Title: Arabidopsis thaliana PDF1A (Peptide deformylase 1A, chloroplastic/mitochondrial)

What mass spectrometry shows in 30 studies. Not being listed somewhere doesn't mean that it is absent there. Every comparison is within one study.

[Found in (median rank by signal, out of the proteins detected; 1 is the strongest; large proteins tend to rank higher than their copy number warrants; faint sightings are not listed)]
- cultured cells	no. 770 of 3500 (3 studies, 720 to 3700)
- cell suspension culture	no. 1500 of 4800 (1 study)
- seedling	no. 2000 of 4700 (11 studies, middle half 1800 to 2500)
- shoot	no. 2100 of 5200 (4 studies, 1500 to 2900)
- leaf	no. 1700 of 3100 (2 studies, 1400 to 2000)
- rosette	no. 2300 of 4600 (2 studies, 1800 to 2700)
- seed	no. 3300 of 7800 (1 study)
- whole plant	no. 2600 of 4600 (5 studies, 1600 to 3300)
- root	no. 3300 of 5700 (4 studies, 3000 to 3900)

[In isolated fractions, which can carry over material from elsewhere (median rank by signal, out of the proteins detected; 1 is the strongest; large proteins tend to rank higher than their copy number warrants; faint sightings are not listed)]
- cell suspension culture, soluble fraction	no. 650 of 6000 (1 study)

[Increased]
- 48 h white light vs 0 h (etiolated), in whole seedlings of Arabidopsis thaliana Col-0 grown 3 days in the dark: 2.4× (n=3)
- 72 h white light vs 0 h (etiolated), in whole seedlings of Arabidopsis thaliana Col-0 grown 3 days in the dark: 2.9× (n=3)
- 96 h white light vs 0 h (etiolated), in whole seedlings of Arabidopsis thaliana Col-0 grown 3 days in the dark: 2.5× (n=3)